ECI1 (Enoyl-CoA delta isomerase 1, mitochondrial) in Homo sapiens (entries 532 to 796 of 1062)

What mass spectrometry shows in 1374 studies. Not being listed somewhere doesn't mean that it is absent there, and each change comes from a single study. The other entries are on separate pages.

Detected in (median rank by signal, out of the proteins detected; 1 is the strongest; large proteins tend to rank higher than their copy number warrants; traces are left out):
• liver microtissues	#850 of 1300 (1 study)
• KMS-34 cells	#1600 of 4700 (1 study)
• SGBS preadipocytes	#1200 of 2600 (1 study)
• WM239A cells	#2000 of 7200 (1 study)
• iPSC-derived microglia	#1600 of 4800 (4 studies, 650 to 2800)
• retinal pigment epithelium	#2000 of 7100 (1 study)
• white matter	#1700 of 5200 (2 studies, 1600 to 1800)
• entorhinal cortex	#1600 of 4800 (1 study)
• naive pluripotent stem cells	#1500 of 4300 (1 study)
• synovial fibroblasts	#1500 of 4100 (2 studies, 1200 to 1800)
• OMM2.5 cells	#1400 of 3400 (1 study)
• teratoma	#1400 of 3400 (1 study)
• D283 Med cells	#2300 of 9600 (1 study)
• JJN-3 cells	#2200 of 8400 (1 study)
• urothelial tumor cells	#1500 of 3700 (1 study)
• coronary artery smooth muscle cells	#1400 of 3600 (2 studies, 1200 to 1700)
• femoral artery	#1400 of 3600 (1 study)
• Burkitt lymphoma tumor	#1700 of 4900 (1 study)
• C-28/I2 cells	#1500 of 3800 (1 study)
• SK-HEP-1 cells	#1500 of 3600 (1 study)
• ECRF24 cells	#1400 of 3300 (1 study)
• brain endothelial cells	#2200 of 8500 (1 study)
• urothelial cells (Homo sapiens with BK polyomavirus)	#2100 of 7500 (1 study)
• NCI-H929 cells	#2300 of 8500 (1 study)
• CFPAC-1 cells	#1100 of 2200 (2 studies, 1100 to 1200)
• neurons	#1900 of 5800 (1 study)
• bone marrow mesenchymal progenitor cells	#1400 of 3500 (1 study)
• pancreatic β-like cell spheroids	#1200 of 2400 (1 study)
• bone marrow plasma cells	#1700 of 4900 (2 studies, 220 to 3300)
• EOL-1 cells	#1900 of 5900 (1 study)
• MM6 cells	#1900 of 5900 (1 study)
• SK-N-SH cells (Homo sapiens with West Nile virus)	#1400 of 3200 (1 study)
• urothelial tumoroids	#1500 of 3800 (1 study)
• OKF6/TERT1 cells	#1600 of 4100 (1 study)
• SK-N-SH cells (Homo sapiens with Japanese encephalitis virus)	#1400 of 3200 (1 study)
• HBLAK cells	#1200 of 2400 (1 study)
• NCI-H1650 cells	#1400 of 3300 (1 study)
• MDA-MB-231 cells	#1700 of 4900 (31 studies, middle half 1300 to 2000)
• A549 cells (Homo sapiens with Severe acute respiratory syndrome coronavirus 2)	#1600 of 4100 (4 studies, 1100 to 2300)
• oral squamous cell carcinoma	#1700 of 4600 (1 study)
• HT-1080 cells	#1800 of 5000 (5 studies, 1600 to 2200)
• MO3.13 cells	#1200 of 2400 (2 studies, 1100 to 1300)
• aortic endothelial cells	#2000 of 6100 (2 studies, 1700 to 2300)
• prefrontal cortex	#1800 of 5100 (2 studies, 980 to 2600)
• OCI-AML2 cells	#1800 of 5200 (2 studies, 1500 to 2100)
• mature scar	#950 of 1400 (1 study)
• skin	#1500 of 3400 (10 studies, middle half 890 to 1700)
• coronary artery endothelial cells	#1700 of 4700 (3 studies, 1600 to 2100)
• melanoma	#2200 of 7300 (3 studies, 1200 to 3100)
• thrombus	#1200 of 2300 (1 study)
• bronchial epithelial cells	#1700 of 4600 (2 studies, 1200 to 2200)
• urothelial cells	#2200 of 7500 (1 study)
• KG-1a cells	#2000 of 6000 (1 study)
• THP-1 cells (Homo sapiens with Mycobacterium marinum)	#1400 of 3100 (1 study)
• trophectoderm stem cells	#1400 of 3000 (1 study)
• LN-18 cells	#1200 of 2300 (1 study)
• RKO cells	#2100 of 6500 (6 studies, 1500 to 3600)
• diffuse intrinsic pontine glioma cells	#1300 of 2600 (1 study)
• RPE-1 cells	#1800 of 4600 (1 study)
• fibroblastic foci	#1300 of 2700 (1 study)
• myoblasts	#1200 of 2000 (1 study)
• U251 cells	#1900 of 5400 (3 studies)
• testis	#1600 of 3900 (2 studies, 1200 to 2100)
• SEM cells	#2400 of 8100 (1 study)
• NB1 cells	#2400 of 8300 (2 studies, 1200 to 3600)
• dermal fibroblasts	#2000 of 5700 (9 studies, middle half 1600 to 2600)
• ARPE-19 cells	#2100 of 6600 (2 studies, 1500 to 2700)
• Mono-Mac-6 cells	#2000 of 6000 (1 study)
• olfactory bulb	#1400 of 3000 (2 studies, 1200 to 1700)
• skull bone marrow	#1700 of 4300 (1 study)
• epidermis	#1300 of 2400 (2 studies, 1100 to 1500)
• aortic valve	#1600 of 3800 (1 study)
• osteosarcoma cells	#2200 of 7100 (1 study)
• pancreatic ductal adenocarcinoma cells	#1000 of 1400 (1 study)
• cortical neurons	#1200 of 2200 (1 study)
• endothelial cells	#1400 of 2700 (2 studies, 360 to 2400)
• nasal mucosa	#1700 of 4000 (1 study)
• circulating osteoprogenitor cells	#1400 of 2900 (1 study)
• lymphoblastoid cells	#1600 of 3600 (2 studies, 1500 to 1700)
• iPS cells	#1700 of 3800 (4 studies, 1500 to 1700)
• GAMG cells	#2200 of 7000 (2 studies, 1800 to 2700)
• gingival crevicular fluid (Homo sapiens with microbial community)	#1300 of 2500 (1 study)
• Purkinje cells	#1600 of 3400 (1 study)
• PEER cells	#1600 of 3400 (1 study)
• GSC456 glioblastoma stem cells	#2300 of 7000 (1 study)
• ACHN cells	#1600 of 3400 (1 study)
• naive T cells	#2000 of 5400 (1 study)
• memory T cells	#2000 of 5500 (1 study)
• tear fluid	#1500 of 3100 (3 studies, 1400 to 1800)
• hTERT-BJ-5ta fibroblasts	#1300 of 2300 (1 study)
• hepatic stellate cells	#2200 of 6400 (1 study)
• brainstem	#1700 of 4000 (1 study)
• olfactory mucosa	#1600 of 3300 (1 study)
• macrophages	#1700 of 3600 (2 studies, 1200 to 2100)
• low-grade serous ovarian carcinoma cell lines	#2000 of 5500 (1 study)
• podocytes	#1400 of 2700 (2 studies, 850 to 2000)
• HK-2 cells (Homo sapiens with Severe acute respiratory syndrome coronavirus 2)	#1800 of 4300 (1 study)
• HPNE cells	#2000 of 4900 (1 study)
• internal thoracic artery endothelial cells	#1500 of 3000 (1 study)
• granulosa cells	#1800 of 4000 (4 studies, 1600 to 2200)
• sputum	#1400 of 2600 (1 study)
• KGN cells	#1800 of 4100 (3 studies, 1500 to 2100)
• BT-549 cells	#1900 of 4800 (3 studies, 1300 to 2500)
• intrahepatic cholangiocarcinoma cell lines	#1400 of 2700 (1 study)
• monocytes (Homo sapiens with Zika virus)	#1500 of 2800 (1 study)
• HD-MB03 cells	#1800 of 4300 (2 studies, 1200 to 2500)
• OCI-AML3 cells	#1900 of 4300 (3 studies, 1400 to 2100)
• carotid artery	#1300 of 2200 (1 study)
• organotypic epidermis	#2300 of 6700 (1 study)
• CD34+ hematopoietic stem/progenitor cells	#2400 of 7000 (1 study)
• skeletal muscle myotubes	#1700 of 3400 (2 studies, 1600 to 1700)
• midbrain organoids	#1400 of 2500 (1 study)
• HFF-1 cells (Homo sapiens with Monkeypox virus)	#1600 of 3000 (1 study)
• Caki-1 cells	#1300 of 2200 (3 studies, 620 to 1700)
• HEL cells	#2100 of 5500 (1 study)
• Ewing sarcoma cells	#2400 of 7300 (1 study)
• N/TERT keratinocytes	#2000 of 4700 (1 study)
• SK-MEL-28 cells	#2400 of 7000 (2 studies, 880 to 3900)
• bronchial epithelial cells (Homo sapiens with Severe acute respiratory syndrome-related coronavirus)	#2100 of 5400 (1 study)
• infrarenal aorta	#1400 of 2300 (1 study)
• Tig120 fibroblasts	#1700 of 3500 (1 study)
• activated CD4+ T cells	#1700 of 3400 (1 study)
• HPDE cells	#1500 of 2500 (1 study)
• HBEC3-KT cells	#2000 of 4600 (1 study)
• OCI-Ly1 cells	#2600 of 7900 (1 study)
• iris	#1500 of 2800 (1 study)
• SK-N-SH cells (Homo sapiens with Severe acute respiratory syndrome coronavirus 2)	#2000 of 4600 (1 study)
• metastatic pancreatic ductal adenocarcinoma tumor	#2400 of 7000 (1 study)
• intracellular in epithelial cells (Pseudomonas aeruginosa with Homo sapiens)	#1900 of 4200 (1 study)
• A673 cells	#2300 of 5900 (2 studies, 1900 to 2600)
• anus	#1500 of 2600 (1 study)
• fibroblasts (Homo sapiens with human cytomegalovirus)	#2400 of 6600 (1 study)
• regulatory T cells	#1600 of 3100 (1 study)
• HFFF-TERT fibroblasts (Homo sapiens with Human betaherpesvirus 5)	#2500 of 7000 (2 studies, 2000 to 3000)
• iPSC-derived neural cells	#2700 of 8300 (1 study)
• epidermal keratinocytes	#1700 of 3400 (2 studies, 1600 to 1900)
• trophoblast stem cells	#2200 of 5200 (2 studies, 1700 to 2600)
• BT40 cells	#2000 of 4600 (1 study)
• U937 cells	#2200 of 5400 (6 studies, 1500 to 3900)
• embryoid bodies	#2600 of 7200 (1 study)
• cartilage chondrocytes	#1700 of 3100 (1 study)
• HUVEC	#2400 of 6300 (6 studies, 1300 to 3200)
• dermal lymphatic endothelial cells	#2100 of 4600 (1 study)
• MelJuSo cells	#2200 of 5000 (2 studies, 980 to 3400)
• CD3+ T cells	#1700 of 3100 (1 study)
• peripheral blood mononuclear cells	#2400 of 6100 (4 studies, 440 to 3200)
• conventional CD4+ T cells	#1700 of 3000 (1 study)
• HEL92.1.7 cells	#2400 of 5800 (1 study)
• adipose-derived stem cells	#1700 of 3100 (1 study)
• cardiac fibroblasts	#1800 of 3200 (2 studies, 1600 to 1900)
• neuroepithelial stem cells	#1800 of 3200 (1 study)
• osteoblasts	#2600 of 7100 (1 study)
• RD cells (Homo sapiens with Enterovirus A71)	#1600 of 2600 (1 study)
• UM-UC-3 cells	#2000 of 4100 (2 studies, 1500 to 2500)
• NALM-6 cells	#2800 of 8100 (1 study)
• glioblastoma tumor	#1800 of 3100 (1 study)
• luminal progenitor cells	#2400 of 5800 (1 study)
• vertebra bone marrow	#2300 of 5400 (1 study)
• BxPC-3 cells	#1500 of 2400 (1 study)
• NB4 cells	#2200 of 4900 (2 studies, 1800 to 2700)
• kidney tubular epithelial cells	#3100 of 9200 (1 study)
• cancer cell lines	#2700 of 6900 (2 studies, 2400 to 3000)
• blood neutrophils	#2000 of 4000 (7 studies, 830 to 2800)
• Kasumi-1 cells	#2100 of 4500 (3 studies, 2000 to 2100)
• SNU-423 cells	#2600 of 6600 (1 study)
• hippocampus	#2100 of 4200 (3 studies, 2000 to 2800)
• KBM-7 cells	#2800 of 7500 (1 study)
• dentate gyrus	#2300 of 4900 (1 study)
• SIG-M5 cells	#2500 of 5800 (1 study)
• foreskin fibroblasts	#1800 of 3000 (3 studies, 1100 to 3300)
• renal proximal tubular epithelial cells	#2800 of 7500 (1 study)
• H4 cells	#2300 of 5100 (1 study)
• iPSC-derived neuronal cells	#2900 of 7600 (1 study)
• BJ-5ta cells	#2600 of 6400 (1 study)
• bronchial epithelial cells (Homo sapiens with Severe acute respiratory syndrome coronavirus 2)	#2400 of 5400 (1 study)
• RPTEC/TERT1 cells	#1900 of 3300 (2 studies, 1600 to 2200)
• sonicate fluid	#1700 of 2700 (1 study)
• bone marrow stromal stem cells	#2000 of 3700 (1 study)
• motor cortex	#1800 of 3000 (1 study)
• T2 cells	#2300 of 4700 (1 study)
• brain microvascular endothelial cells	#2300 of 4900 (5 studies, 2200 to 2800)
• stratum corneum	#2000 of 3500 (1 study)
• H1792 cells	#1800 of 2900 (1 study)
• 451Lu cells	#2100 of 4000 (1 study)
• stem cell-derived cerebral organoids	#2500 of 5600 (1 study)
• Ewing sarcoma xenograft tumors (Homo sapiens with Mus musculus)	#2500 of 5600 (1 study)
• OCI cells	#1800 of 2900 (1 study)
• thymus	#1900 of 3100 (1 study)
• synovial membrane	#2800 of 7000 (1 study)
• NCI-H838 cells	#1900 of 3100 (1 study)
• THP-1 macrophages (Homo sapiens with Vaccinia virus)	#2900 of 7200 (1 study)
• renal proximal tubular epithelial cells (Homo sapiens with BK polyomavirus)	#3000 of 7500 (1 study)
• stem cell-derived islets	#2400 of 4700 (1 study)
• CA1 region of hippocampus	#2500 of 5300 (1 study)
• perirhinal cortex	#2400 of 4900 (1 study)
• lentoid bodies	#3300 of 8700 (1 study)
• K029A cells	#2900 of 6600 (1 study)
• dorsolateral prefrontal cortex	#1900 of 2800 (1 study)
• low-grade serous ovarian cancer cells	#2100 of 3400 (1 study)
• platelets	#2100 of 3500 (3 studies, 990 to 2200)
• temporal cortex	#2600 of 5300 (1 study)
• SQ20B cells	#2000 of 3200 (1 study)
• AC16 cells (Homo sapiens with Severe acute respiratory syndrome coronavirus 2)	#2400 of 4400 (1 study)
• HFFF-TERT fibroblasts (Homo sapiens with Vaccinia virus)	#3000 of 6900 (2 studies, 2100 to 4000)
• LOUCY cells	#2200 of 3600 (1 study)
• 1BR3-hTERT cells	#3100 of 7400 (1 study)
• low-density neutrophils	#2100 of 3200 (1 study)
• liver sinusoidal endothelial cells	#3100 of 6800 (1 study)
• HFFF-TERT fibroblasts	#3100 of 6900 (2 studies, 2000 to 4200)
• MDA-MB-231-LM2 cells	#2800 of 5600 (1 study)
• premotor cortex	#2300 of 3700 (1 study)
• JSQ-3 cells	#2100 of 3300 (1 study)
• fibroblasts (Homo sapiens with Human betaherpesvirus 5)	#3100 of 6900 (1 study)
• A549 cells (Homo sapiens with Simian adenovirus Y25 with Severe acute respiratory syndrome coronavirus 2)	#3100 of 6400 (1 study)
• MRC-5 cells (Homo sapiens with Simian adenovirus Y25 with Severe acute respiratory syndrome coronavirus 2)	#3000 of 5900 (1 study)
• placenta barrier model	#3300 of 7000 (1 study)
• carotid atherosclerotic plaque	#2600 of 4400 (1 study)
• HFFF-TERT fibroblasts (Homo sapiens with human cytomegalovirus)	#3000 of 5800 (1 study)
• dental pulp stem cells	#2600 of 4400 (1 study)
• hippocampal graft (Homo sapiens with Mus musculus)	#3500 of 7600 (1 study)
• HFFF2 cells	#3300 of 6700 (1 study)
• MRC-5 cells	#3100 of 5900 (1 study)
• HCCLM3 cells	#3100 of 5800 (1 study)
• mesenchymal stem cells	#3000 of 5100 (4 studies, 530 to 4300)
• ovarian clear cell carcinoma cells	#3300 of 6100 (1 study)
• COR-L24 cells	#3900 of 8500 (1 study)
• limbal epithelial stem cells	#2700 of 4100 (1 study)
• lung microvascular endothelial cells	#2800 of 4600 (1 study)
• KM12L4a cells	#3200 of 5600 (1 study)
• TEX cells	#3500 of 6800 (1 study)
• mammary epithelial and breast cancer cell lines	#2800 of 4300 (1 study)
• RH36 cells	#2800 of 4300 (1 study)
• HaCaT cells (Homo sapiens with Human alphaherpesvirus 1)	#3600 of 6600 (1 study)
• HLE-B3 cells	#3100 of 4600 (1 study)
• U1 cells (Homo sapiens with Human immunodeficiency virus 1)	#3700 of 6400 (1 study)
• HFFF2 cells (Homo sapiens with Human betaherpesvirus 5)	#3800 of 6800 (1 study)
• NCI-H1568 cells	#4000 of 7200 (1 study)
• aortic smooth muscle cells	#3500 of 5300 (1 study)
• hTERT RPE-1 cells	#4400 of 7800 (2 studies, 3700 to 5000)
• pleura	#3700 of 5500 (1 study)
• RC-K8 cells	#4500 of 7800 (1 study)
• fibroblasts (Homo sapiens with Murine respirovirus)	#4400 of 7300 (1 study)

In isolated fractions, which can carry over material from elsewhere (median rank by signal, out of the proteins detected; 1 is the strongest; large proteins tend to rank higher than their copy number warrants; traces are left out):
• HEK293T cells, mitochondria	#130 of 2800 (3 studies, 96 to 150)
• U2OS cells, mitochondrial membranes	#180 of 3600 (1 study)
• HAP1 cells, mitochondria	#160 of 2700 (1 study)
• K562 cells, mitochondria soluble fraction	#160 of 2200 (1 study)
• U2OS cells, mitochondria-enriched membranes	#220 of 3900 (1 study)
• MCF7 cells, membrane and organelle fraction	#160 of 1800 (1 study)
• liver, mitochondria	#86 of 480 (1 study)
• liver, low-speed pellet	#240 of 3600 (1 study)
• IMR-90 cells, soluble fraction	#380 of 7100 (1 study)
• HEK293F cells, microsomes	#290 of 3500 (1 study)
• glomerulus, cellular fraction	#250 of 2300 (1 study)
• HepG2 cells, mitochondria	#220 of 1700 (1 study)
• MCF7 cells, nucleus	#170 of 980 (1 study)
• HEK293 cells, mitochondria	#310 of 2900 (7 studies, 130 to 560)
• kidney tubulointerstitium, cellular fraction	#260 of 2000 (1 study)
• retina, lysis buffer extract	#420 of 4400 (1 study)
• MCF-7 cells, culture medium	#150 of 580 (1 study)
• Caco-2 cells, culture medium	#290 of 2000 (1 study)
• MDA-MB-231 cells, membranes	#450 of 4300 (1 study)
• HCT116 cells, mitochondria	#220 of 1000 (1 study)
• liver, RIPA-soluble fraction	#340 of 2200 (1 study)
• skeletal muscle, mitochondria-enriched fraction	#250 of 1100 (1 study)
• HCT116 cells, nucleus	#500 of 4100 (2 studies, 230 to 760)